## Sus scrofa GIGYF2 – GRB10 interacting GYF protein 2

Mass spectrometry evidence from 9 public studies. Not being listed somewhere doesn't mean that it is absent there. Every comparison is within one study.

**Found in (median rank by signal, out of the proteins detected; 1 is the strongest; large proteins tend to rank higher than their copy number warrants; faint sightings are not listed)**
- proximal colon | no. 1300 of 3500 (1 study)
- pancreas | no. 1800 of 6500 (2 studies, 1700 to 2000)
- endometrium | no. 1700 of 5100 (1 study)
- anterior pituitary cells | no. 1900 of 6400 (1 study)
- pancreatic ductal organoids | no. 2200 of 8300 (1 study)
- liver | no. 3100 of 5600 (1 study)
- pituitary gland | no. 3600 of 6400 (1 study)

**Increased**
- Duchenne muscular dystrophy model (DMD exon 52 deletion) vs wild type — skeletal muscle (tibialis cranialis) of 3.5-month-old pigs — 1.9× (n=3)